Title: ITGA6, Integrin subunit alpha 6, Bos taurus [E1BFQ6]

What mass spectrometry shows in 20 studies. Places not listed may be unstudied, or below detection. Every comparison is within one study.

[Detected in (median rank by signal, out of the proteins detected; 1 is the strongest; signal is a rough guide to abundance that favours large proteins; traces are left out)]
  4-6 cell embryo: #110 of 1600 (1 study)
  MDBK cells: #170 of 3100 (1 study)
  MDBK cells (Bos taurus with Caprine alphaherpesvirus 1): #170 of 3100 (1 study)
  8-12 cell embryo: #160 of 1600 (1 study)
  blastocyst: #220 of 2000 (1 study)
  embryo: #220 of 1700 (1 study)
  arcuate nucleus: #340 of 4300 (1 study)
  rumen epithelium: #300 of 3000 (1 study)
  kidney: #540 of 5200 (1 study)
  testis: #650 of 4400 (1 study)
  cumulus cells: #500 of 2100 (1 study)
  granulosa cells: #990 of 4100 (1 study)
  oocytes: #520 of 840 (1 study)
  sperm: #970 of 1700 (1 study)
  myoblasts: #1800 of 4800 (1 study)
  submandibular gland: #2200 of 3100 (1 study)
  anterior pituitary: #2600 of 3800 (1 study)

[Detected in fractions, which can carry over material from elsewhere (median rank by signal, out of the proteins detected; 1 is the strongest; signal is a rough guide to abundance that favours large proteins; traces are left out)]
  blood serum, filter-retained particles: #87 of 1100 (1 study)
  BL20 cells, extracellular vesicles (Bos taurus with Theileria annulata): #91 of 810 (1 study)
  lens cortex, insoluble fraction: #120 of 1200 (1 study)
  uterine fluid, extracellular vesicles: #450 of 1600 (2 studies, 280 to 610)
  endometrium, decellularized extracellular matrix: #580 of 1900 (1 study)

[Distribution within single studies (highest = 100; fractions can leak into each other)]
  endometrium decellularized extracellular matrix 100, oviduct decellularized extracellular matrix 66, ovarian cortex decellularized extracellular matrix 43, ovarian medulla decellularized extracellular matrix 42

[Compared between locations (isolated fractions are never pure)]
  outer cortex region 2 vs inner cortex [insoluble fraction of lens cortex fiber cells from bovine lenses]: 73× higher (n=4)